## Proteome of Klebsiella variicola strain 04153260899A after 2 h in RPMI 1640 medium (rows 1–287 of 1150)

A Klebsiella variicola isolate from the blood of a urosepsis patient was grown overnight in Luria broth. The cells were transferred to RPMI 1640 medium for 2 h at 37 °C and analysed by label-free SWATH mass spectrometry of whole-cell lysates. K. variicola belongs to the Klebsiella pneumoniae species complex.

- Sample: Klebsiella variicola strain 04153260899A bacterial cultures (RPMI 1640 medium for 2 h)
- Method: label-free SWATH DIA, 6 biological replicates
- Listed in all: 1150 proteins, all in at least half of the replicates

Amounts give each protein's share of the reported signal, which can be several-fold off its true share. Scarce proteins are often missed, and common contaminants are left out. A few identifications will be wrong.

| Gene | Protein id | Protein | Abundance (%) |
| --- | --- | --- | --- |
| grcA | B5XNF9 | Autonomous glycyl radical cofactor | 2.9 |
| tuf_1 | B5XN88 | elongation factor Tu | 2.7 |
| acnA | B5XS14 | aconitate hydratase AcnA | 2.2 |
| groEL | B5Y368 | Chaperonin GroEL | 2 |
| KPK_2503 | B5XX20 | alcohol dehydrogenase AdhP | 2 |
| dps | B5XYT2 | DNA protection during starvation protein | 2 |
| pflB | B5XY92 | formate C-acetyltransferase | 2 |
| KPK_4095 | B5Y0A7 | DUF1471 domain-containing protein | 1.9 |
| fbaB | B5XPA1 | class I fructose-bisphosphate aldolase | 1.5 |
| eno | B5XV19 | Enolase | 1.3 |
| adhE | B5XQ98 | bifunctional acetaldehyde-CoA/alcohol dehydrogenase | 1.1 |
| hupA | B5XYD8 | DNA-binding protein HU-alpha | 1.1 |
| gapA | B5XS72 | glyceraldehyde-3-phosphate dehydrogenase | 1 |
| pgk | B5XUB8 | Phosphoglycerate kinase | 0.95 |
| fumC | B5XRE4 | class II fumarate hydratase | 0.94 |
| KPK_5242 | B5XXY6 | CsbD family protein | 0.94 |
| fusA_1 | B5XN87 | elongation factor G | 0.91 |
| KPK_2439 | B5XWV6 | NADP-dependent oxidoreductase | 0.82 |
| rplI | B5Y305 | Large ribosomal subunit protein bL9 | 0.81 |
| gltI | B5XZQ5 | amino acid ABC transporter substrate-binding protein | 0.8 |
| atpD | B5XZM4 | ATP synthase subunit beta | 0.79 |
| gabD | B5Y1D4 | NADP-dependent succinate-semialdehyde dehydrogenase I | 0.74 |
| crr | B5XVS7 | PTS glucose transporter subunit IIA | 0.66 |
| katE | B5XT25 | catalase HPII | 0.65 |
| tsf | B5Y1K1 | Elongation factor Ts | 0.65 |
| rplF | B5XNA8 | Large ribosomal subunit protein uL6 | 0.65 |
| atpA | B5XZM2 | ATP synthase subunit alpha | 0.61 |
| talA | B5XVP2 | transaldolase | 0.61 |
| osmY | B5Y281 | molecular chaperone OsmY | 0.59 |
| katG | B5XX53 | catalase/peroxidase HPI | 0.59 |
| tig | B5Y0U3 | Trigger factor | 0.59 |
| mdh | B5XSQ7 | Malate dehydrogenase | 0.54 |
| acsA | B5XXT5 | acetate--CoA ligase | 0.53 |
| KPK_4331 | B5Y0Z0 | peroxiredoxin | 0.51 |
| aceE | B5Y1S1 | pyruvate dehydrogenase (acetyl-transferring), homodimeric type | 0.5 |
| rplO | B5XNB2 | Large ribosomal subunit protein uL15 | 0.49 |
| dnaK | B5Y242 | Chaperone protein DnaK | 0.49 |
| rpsJ | B5XN93 | Small ribosomal subunit protein uS10 | 0.48 |
| rplA | B5XYF8 | Large ribosomal subunit protein uL1 | 0.48 |
| ompA | B5XY48 | porin OmpA | 0.47 |
| groES | B5Y369 | Co-chaperonin GroES | 0.47 |
| fbaA | B5XUB9 | class II fructose-bisphosphate aldolase | 0.46 |
| pepB | B5XNK4 | Peptidase B | 0.46 |
| rplB | B5XN97 | Large ribosomal subunit protein uL2 | 0.45 |
| oppA | B5XQA2 | oligopeptide ABC transporter substrate-binding protein OppA | 0.44 |
| rpsA | B5XY85 | 30S ribosomal protein S1 | 0.42 |
| dkgA | B5XU64 | 2,5-didehydrogluconate reductase DkgA | 0.42 |
| sucB | B5XZD2 | 2-oxoglutarate dehydrogenase complex dihydrolipoyllysine-residue succinyltransferase | 0.41 |
| rplQ | B5XNB7 | Large ribosomal subunit protein bL17 | 0.41 |
| luxS | B5XVC4 | S-ribosylhomocysteine lyase | 0.39 |
| rpsE | B5XNB0 | 30S ribosomal protein S5 | 0.38 |
| rplK | B5XYF9 | Large ribosomal subunit protein uL11 | 0.37 |
| KPK_4850 | B5Y2E4 | NAD-dependent succinate-semialdehyde dehydrogenase | 0.37 |
| degP | B5Y1K8 | serine endoprotease DegP | 0.37 |
| rplL | B5XYF6 | Large ribosomal subunit protein bL12 | 0.37 |
| pykF | B5XQH6 | pyruvate kinase PykF | 0.36 |
| sucC | B5XZD1 | Succinate--CoA ligase [ADP-forming] subunit beta | 0.36 |
| rpoB | B5XYF5 | DNA-directed RNA polymerase subunit beta | 0.36 |
| lpdA | B5Y1R9 | dihydrolipoyl dehydrogenase | 0.36 |
| KPK_0585 | B5XTW1 | DUF883 domain-containing protein | 0.36 |
| rpoC | B5XYF4 | DNA-directed RNA polymerase subunit beta' | 0.36 |
| talB | B5Y248 | transaldolase | 0.36 |
| rplC | B5XN94 | Large ribosomal subunit protein uL3 | 0.35 |
| rpsG | B5XN86 | Small ribosomal subunit protein uS7 | 0.35 |
| KPK_5013 | B5Y2U8 | 2-iminobutanoate/2-iminopropanoate deaminase | 0.35 |
| glyA | B5XNI6 | Serine hydroxymethyltransferase | 0.34 |
| sodB | B5XWM0 | superoxide dismutase | 0.33 |
| KPK_1126 | B5XVE1 | DUF883 domain-containing protein | 0.32 |
| rpoA | B5XNB6 | DNA-directed RNA polymerase subunit alpha | 0.32 |
| poxB | B5XYC2 | ubiquinone-dependent pyruvate dehydrogenase | 0.32 |
| ptsI | B5XVS8 | phosphoenolpyruvate-protein phosphotransferase PtsI | 0.31 |
| sucD | B5XZD0 | succinate--CoA ligase subunit alpha | 0.31 |
| tktB | B5XVP1 | transketolase | 0.3 |
| rplE | B5XNA5 | Large ribosomal subunit protein uL5 | 0.3 |
| rpsF | B5Y307 | Small ribosomal subunit protein bS6 | 0.3 |
| icd | B5XSN0 | NADP-dependent isocitrate dehydrogenase | 0.3 |
| KPK_3665 | B5XYL9 | lipoprotein | 0.29 |
| rplD | B5XN95 | Large ribosomal subunit protein uL4 | 0.29 |
| sdhA | B5XZD5 | succinate dehydrogenase flavoprotein subunit | 0.29 |
| rplP | B5XNA1 | Large ribosomal subunit protein uL16 | 0.28 |
| pta | B5XNU2 | phosphate acetyltransferase | 0.28 |
| gltA | B5XZD8 | citrate (Si)-synthase | 0.27 |
| aceF | B5Y1S0 | pyruvate dehydrogenase complex dihydrolipoyllysine-residue acetyltransferase | 0.27 |
| rpsH | B5XNA7 | Small ribosomal subunit protein uS8 | 0.27 |
| hupB | B5Y0T9 | DNA-binding protein HU-beta | 0.26 |
| sucA | B5XZD3 | 2-oxoglutarate dehydrogenase E1 component | 0.26 |
| tolC | B5XU48 | outer membrane channel protein TolC | 0.26 |
| manX | B5XQ56 | PTS mannose transporter subunit IIAB | 0.26 |
| KPK_0840 | B5XUL3 | aldo/keto reductase family oxidoreductase | 0.26 |
| rpsC | B5XNA0 | Small ribosomal subunit protein uS3 | 0.25 |
| rpsD | B5XNB5 | Small ribosomal subunit protein uS4 | 0.25 |
| fabB | B5XVX2 | beta-ketoacyl-ACP synthase I | 0.24 |
| tpiA | B5XTE0 | triose-phosphate isomerase | 0.24 |
| upp | B5XNQ4 | Uracil phosphoribosyltransferase | 0.24 |
| prs | B5XW47 | ribose-phosphate pyrophosphokinase | 0.23 |
| KPK_4982 | B5Y2R7 | NAD(P)-dependent alcohol dehydrogenase | 0.23 |
| uspF | B5XRN2 | universal stress protein UspF | 0.23 |
| KPK_2243 | B5XWB5 | ABC transporter substrate-binding protein | 0.23 |
| pstH | B5XVS9 | phosphocarrier protein Hpr | 0.23 |
| KPK_3238 | B5XS64 | phosphatase PAP2 family protein | 0.23 |
| ahpC | B5XZT7 | alkyl hydroperoxide reductase subunit C | 0.22 |
| rplX | B5XNA4 | Large ribosomal subunit protein uL24 | 0.22 |
| ilvC | B5XYZ8 | Ketol-acid reductoisomerase (NADP(+)) | 0.22 |
| pnp | B5XSX9 | Polyribonucleotide nucleotidyltransferase | 0.22 |
| minD | B5XQ70 | septum site-determining protein MinD | 0.22 |
| treA | B5XQ89 | alpha,alpha-trehalase | 0.22 |
| KPK_0748 | B5XUC2 | oxidative stress defense protein | 0.21 |
| osmE | B5XS39 | osmotically-inducible lipoprotein OsmE | 0.21 |
| deoB | B5Y275 | Phosphopentomutase | 0.21 |
| KPK_4555 | B5Y1K6 | UPF0325 protein KPK_4555 | 0.21 |
| narG | B5XW76 | nitrate reductase subunit alpha | 0.21 |
| skp | B5Y1J3 | molecular chaperone Skp | 0.21 |
| fruK | B5XP49 | 6-phosphofructokinase II | 0.2 |
| ettA | B5Y268 | energy-dependent translational throttle protein EttA | 0.2 |
| slyB | B5XWN6 | outer membrane lipoprotein SlyB | 0.2 |
| hldD | B5XTI2 | ADP-L-glycero-D-manno-heptose-6-epimerase | 0.2 |
| rplJ | B5XYF7 | Large ribosomal subunit protein uL10 | 0.2 |
| KPK_3784 | B5XZ86 | universal stress protein G | 0.2 |
| clpB | B5XVM1 | ATP-dependent chaperone ClpB | 0.19 |
| ipdC | B5XVU6 | indolepyruvate decarboxylase | 0.19 |
| ribH | B5Y0X6 | 6,7-dimethyl-8-ribityllumazine synthase | 0.19 |
| KPK_3991 | B5Y004 | C-lysozyme inhibitor | 0.19 |
| KPK_2514 | B5XX31 | SDR family oxidoreductase | 0.19 |
| KPK_5043 | B5Y2X7 | ABC transporter substrate-binding protein | 0.19 |
| tpx | B5XRV9 | thiol peroxidase | 0.19 |
| nuoC | B5XNV6 | NADH-quinone oxidoreductase subunit C/D | 0.19 |
| acrA | B5Y0P5 | multidrug efflux RND transporter periplasmic adaptor subunit AcrA | 0.19 |
| pgm | B5XZF4 | alpha-D-glucose phosphate-specific phosphoglucomutase | 0.18 |
| hns | B5XQ96 | DNA-binding transcriptional regulator H-NS | 0.18 |
| ackA | B5XNU3 | acetate kinase | 0.18 |
| oqxA | B5XVH8 | multidrug efflux RND transporter periplasmic adaptor subunit OqxA | 0.18 |
| rpsU | B5XU21 | Small ribosomal subunit protein bS21 | 0.18 |
| dppA | B5XN08 | ABC transporter substrate-binding protein | 0.18 |
| gpmA | B5XZB2 | 2,3-bisphosphoglycerate-dependent phosphoglycerate mutase | 0.18 |
| cspC | B5XQ49 | cold shock-like protein CspC | 0.17 |
| KPK_0561 | B5XSZ0 | type 1 glutamine amidotransferase | 0.17 |
| rpsI | B5XSS2 | Small ribosomal subunit protein uS9 | 0.17 |
| pykA | B5XQ15 | pyruvate kinase | 0.17 |
| aspA | B5Y373 | aspartate ammonia-lyase | 0.17 |
| ftsZ | B5Y1U2 | cell division protein FtsZ | 0.17 |
| gnd | B5XT47 | NADP-dependent phosphogluconate dehydrogenase | 0.16 |
| ppa | B5Y2X8 | inorganic diphosphatase | 0.16 |
| astC | B5XS48 | aspartate aminotransferase family protein | 0.16 |
| trx | B5XYY8 | thioredoxin TrxA | 0.16 |
| rpmD | B5XNB1 | Large ribosomal subunit protein uL30 | 0.16 |
| KPK_4063 | B5Y076 | Uncharacterized protein | 0.16 |
| arcA | B5Y258 | two-component system response regulator ArcA | 0.16 |
| htpG | B5Y0N4 | molecular chaperone HtpG | 0.16 |
| rplV | B5XN99 | Large ribosomal subunit protein uL22 | 0.16 |
| rplR | B5XNA9 | Large ribosomal subunit protein uL18 | 0.15 |
| cysK | B5XVT0 | cysteine synthase A | 0.15 |
| KPK_3530 | B5XXP0 | NAD(P)H dehydrogenase (quinone) | 0.15 |
| carB | B5Y207 | carbamoyl-phosphate synthase large subunit | 0.15 |
| maeB | B5XVP3 | NADP-dependent oxaloacetate-decarboxylating malate dehydrogenase | 0.15 |
| agp | B5XXP3 | bifunctional glucose-1-phosphatase/inositol phosphatase | 0.15 |
| nuoG | B5XNV9 | NADH-quinone oxidoreductase subunit NuoG | 0.15 |
| alaS | B5XVB8 | alanine--tRNA ligase | 0.15 |
| rpsB | B5Y1K2 | Small ribosomal subunit protein uS2 | 0.15 |
| rpsP | B5XVK3 | Small ribosomal subunit protein bS16 | 0.14 |
| gapC | B5XRG0 | type I glyceraldehyde-3-phosphate dehydrogenase | 0.14 |
| galU | B5XQ95 | UTP--glucose-1-phosphate uridylyltransferase GalU | 0.14 |
| KPK_5559 | B5XZN9 | NAD(P)H-dependent oxidoreductase | 0.14 |
| putA | B5XXM7 | trifunctional transcriptional regulator/proline dehydrogenase/L-glutamate gamma-semialdehyde dehydrogenase | 0.14 |
| astD | B5XS46 | succinylglutamate-semialdehyde dehydrogenase | 0.14 |
| rplY | B5XP25 | Large ribosomal subunit protein bL25 | 0.14 |
| nusA | B5XSX3 | transcription termination/antitermination protein NusA | 0.14 |
| pfkA | B5XZ40 | ATP-dependent 6-phosphofructokinase | 0.13 |
| sdhB | B5XZD4 | succinate dehydrogenase iron-sulfur subunit | 0.13 |
| uspA | B5XN49 | universal stress protein UspA | 0.13 |
| atpF | B5XZM0 | ATP synthase subunit b | 0.13 |
| thrS | B5XQC6 | Threonine--tRNA ligase | 0.13 |
| sseA | B5XNK8 | 3-mercaptopyruvate sulfurtransferase | 0.13 |
| pepD | B5Y1E1 | cytosol nonspecific dipeptidase | 0.13 |
| rplU | B5XSV5 | Large ribosomal subunit protein bL21 | 0.13 |
| adk | B5Y0N3 | Adenylate kinase | 0.13 |
| infB | B5XSX4 | Translation initiation factor IF-2 | 0.13 |
| sodA | B5XZ46 | superoxide dismutase | 0.13 |
| cysQ | B5Y2Z5 | 3'(2'),5'-bisphosphate nucleotidase CysQ | 0.13 |
| ihfA | B5XQD2 | Integration host factor subunit alpha | 0.12 |
| KPK_3783 | B5XZ85 | cation-transporting P-type ATPase | 0.12 |
| serS | B5XY99 | Serine--tRNA ligase | 0.12 |
| KPK_1202 | B5XVL7 | ribosome-associated translation inhibitor RaiA | 0.12 |
| rne | B5XXI5 | ribonuclease E | 0.12 |
| narH | B5XW77 | nitrate reductase subunit beta | 0.12 |
| KPK_1322 | B5XNR2 | thioredoxin-dependent thiol peroxidase | 0.12 |
| pckA | B5XTT4 | phosphoenolpyruvate carboxykinase (ATP) | 0.12 |
| KPK_4265 | B5Y0S4 | lipoprotein | 0.12 |
| pyrG | B5XV18 | CTP synthase | 0.12 |
| thrC | B5Y253 | threonine synthase | 0.12 |
| ppiB | B5Y0K7 | peptidylprolyl isomerase B | 0.11 |
| pepN | B5XY65 | aminopeptidase N | 0.11 |
| purL | B5XNI0 | phosphoribosylformylglycinamidine synthase | 0.11 |
| glyS | B5XMY7 | Glycine--tRNA ligase beta subunit | 0.11 |
| dacC | B5XYP7 | serine-type D-Ala-D-Ala carboxypeptidase | 0.11 |
| pgi | B5XY03 | Glucose-6-phosphate isomerase | 0.11 |
| slyD | B5XN78 | peptidylprolyl isomerase | 0.11 |
| grxC | B5XTJ0 | glutaredoxin 3 | 0.11 |
| rpmB | B5XTG6 | Large ribosomal subunit protein bL28 | 0.11 |
| hflB | B5XSW3 | ATP-dependent zinc metalloprotease FtsH | 0.11 |
| bfr | B5XN90 | bacterioferritin | 0.11 |
| tktA_1 | B5XUB6 | transketolase | 0.11 |
| sufC | B5XQH0 | Fe-S cluster assembly ATPase SufC | 0.11 |
| accC | B5XNE2 | acetyl-CoA carboxylase biotin carboxylase subunit | 0.11 |
| galF | B5XT31 | GalU regulator GalF | 0.1 |
| spy | B5XS42 | ATP-independent periplasmic protein-refolding chaperone | 0.1 |
| asnS | B5XY67 | asparagine--tRNA ligase | 0.1 |
| glpK | B5XTD4 | Glycerol kinase | 0.1 |
| btuE | B5XQD9 | glutathione peroxidase | 0.1 |
| kbl | B5XTI3 | glycine C-acetyltransferase | 0.1 |
| ndk | B5XNL1 | Nucleoside diphosphate kinase | 0.1 |
| KPK_3812 | B5XZB4 | Homeobox protein | 0.1 |
| mreB | B5XNE9 | rod shape-determining protein | 0.1 |
| ompR | B5XTT2 | two-component system response regulator OmpR | 0.1 |
| rraA | B5XZ39 | Regulator of ribonuclease activity A | 0.099 |
| lon | B5Y0U0 | endopeptidase La | 0.098 |
| hflK | B5Y330 | FtsH protease activity modulator HflK | 0.098 |
| rpoZ | B5XTE8 | DNA-directed RNA polymerase subunit omega | 0.096 |
| atpH | B5XZM1 | ATP synthase subunit delta | 0.096 |
| eco | B5XP07 | serine protease inhibitor ecotin | 0.095 |
| guaB | B5XNM3 | IMP dehydrogenase | 0.094 |
| crp | B5XN69 | cAMP-activated global transcriptional regulator CRP | 0.094 |
| KPK_3251 | B5XS76 | PrkA family serine protein kinase | 0.094 |
| tuf_2 | B5XYG2 | elongation factor Tu | 0.093 |
| KPK_4305 | B5Y0W4 | Nucleotide-binding protein KPK_4305 | 0.092 |
| KPK_1105 | B5XVC0 | BON domain-containing protein | 0.091 |
| rho | B5XYY7 | transcription termination factor Rho | 0.091 |
| glgC | B5XTQ9 | Glucose-1-phosphate adenylyltransferase | 0.089 |
| mglB | B5XP60 | galactose/glucose ABC transporter substrate-binding protein MglB | 0.089 |
| ttg2D | B5XSU9 | phospholipid-binding protein MlaC | 0.089 |
| sodC | B5XWN0 | superoxide dismutase | 0.087 |
| metK | B5XUA8 | S-adenosylmethionine synthase | 0.087 |
| ppsA | B5XQE7 | phosphoenolpyruvate synthase | 0.087 |
| rnr | B5Y323 | ribonuclease R | 0.087 |
| acnB | B5Y1R4 | bifunctional aconitate hydratase 2/2-methylisocitrate dehydratase | 0.087 |
| cybC | B5Y2W6 | cytochrome b562 | 0.087 |
| speB | B5XUB2 | Agmatinase | 0.087 |
| sspA | B5XSS3 | stringent starvation protein A | 0.087 |
| fkpA | B5XN80 | FKBP-type peptidyl-prolyl cis-trans isomerase | 0.087 |
| KPK_0232 | B5XN34 | AsmA family protein | 0.087 |
| rpsS | B5XN98 | Small ribosomal subunit protein uS19 | 0.086 |
| KPK_0957 | B5XUX7 | YgdI/YgdR family lipoprotein | 0.086 |
| accA | B5Y1I6 | Acetyl-coenzyme A carboxylase carboxyl transferase subunit alpha | 0.086 |
| tolB | B5XZC1 | Tol-Pal system protein TolB | 0.086 |
| nadE | B5XS40 | ammonia-dependent NAD(+) synthetase | 0.085 |
| gcvH | B5XUD4 | Glycine cleavage system H protein | 0.085 |
| KPK_2969 | B5XRH1 | Glu/Leu/Phe/Val dehydrogenase | 0.084 |
| glpQ | B5XNY8 | glycerophosphodiester phosphodiesterase | 0.084 |
| osmC | B5XX44 | OsmC family peroxiredoxin | 0.084 |
| purB | B5XSN5 | adenylosuccinate lyase | 0.084 |
| udp | B5XYI3 | uridine phosphorylase | 0.084 |
| rpsT | B5Y237 | Small ribosomal subunit protein bS20 | 0.084 |
| cydA | B5XZC9 | cytochrome bd-I ubiquinol oxidase subunit CydA | 0.083 |
| nuoF | B5XNV8 | NADH-quinone oxidoreductase subunit NuoF | 0.083 |
| rpmF | B5XXI1 | Large ribosomal subunit protein bL32 | 0.082 |
| hflC | B5Y329 | protease modulator HflC | 0.081 |
| aspC | B5XY69 | aspartate/tyrosine/aromatic aminotransferase | 0.081 |
| KPK_2424 | B5XWU1 | extracellular solute-binding protein | 0.081 |
| rplM | B5XSS1 | Large ribosomal subunit protein uL13 | 0.081 |
| glnA | B5XZI8 | glutamate--ammonia ligase | 0.08 |
| KPK_3341 | B5XSG6 | ferritin-like domain-containing protein | 0.079 |
| aspS | B5XQ00 | Aspartate--tRNA ligase | 0.079 |
| ldhA | B5XRM5 | 2-hydroxyacid dehydrogenase | 0.077 |
| atpG | B5XZM3 | ATP synthase gamma chain | 0.077 |
| glnH | B5XYT3 | glutamine ABC transporter substrate-binding protein GlnH | 0.076 |
| zwf | B5XQ18 | glucose-6-phosphate dehydrogenase | 0.076 |
| mtnN | B5Y1L0 | 5'-methylthioadenosine/S-adenosylhomocysteine nucleosidase | 0.076 |
| nusG | B5XYG0 | transcription termination/antitermination protein NusG | 0.076 |
| rpiA | B5XUC4 | Ribose-5-phosphate isomerase A | 0.076 |
| dapD | B5Y1K5 | 2,3,4,5-tetrahydropyridine-2,6-dicarboxylate N-succinyltransferase | 0.075 |
| KPK_0334 | B5XTS5 | DUF1471 domain-containing protein | 0.075 |
| KPK_0489 | B5XSR9 | DUF1043 family protein | 0.075 |
| lsrB | B5XTY4 | autoinducer 2 ABC transporter substrate-binding protein LsrB | 0.075 |
| gabT | B5Y1D5 | 4-aminobutyrate--2-oxoglutarate transaminase | 0.074 |
| pgl | B5XZA0 | 6-phosphogluconolactonase | 0.073 |
| oqxB | B5XVH7 | multidrug efflux RND transporter permease subunit OqxB15 | 0.072 |
| KPK_1318 | B5XNQ8 | arsenate reductase (glutaredoxin) | 0.07 |
| malE | B5XXZ7 | maltose/maltodextrin ABC transporter substrate-binding protein MalE | 0.07 |
| KPK_0679 | B5XU54 | antibiotic biosynthesis monooxygenase | 0.07 |
| fabI | B5XS00 | enoyl-ACP reductase FabI | 0.07 |
| KPK_1151 | B5XVG6 | SDR family NAD(P)-dependent oxidoreductase | 0.069 |
| hpaE | B5Y2C8 | 5-carboxymethyl-2-hydroxymuconate semialdehyde dehydrogenase | 0.069 |
| ugd | B5XT50 | UDP-glucose 6-dehydrogenase | 0.068 |
| nagB | B5XZG9 | Glucosamine-6-phosphate deaminase | 0.068 |
| glmM | B5XSW5 | Phosphoglucosamine mutase | 0.068 |
| rpsL | B5XN85 | Small ribosomal subunit protein uS12 | 0.068 |
| frr | B5Y1J9 | Ribosome-recycling factor | 0.067 |
| pepQ | B5XYG9 | Xaa-Pro dipeptidase | 0.067 |

Abundant proteins include the glycyl radical cofactor GrcA and pyruvate formate-lyase, elongation factor Tu, aconitase, GroEL and the iron-binding protein Dps. Glycolytic enzymes and ribosomal proteins are also near the top, as expected for a whole-cell bacterial proteome.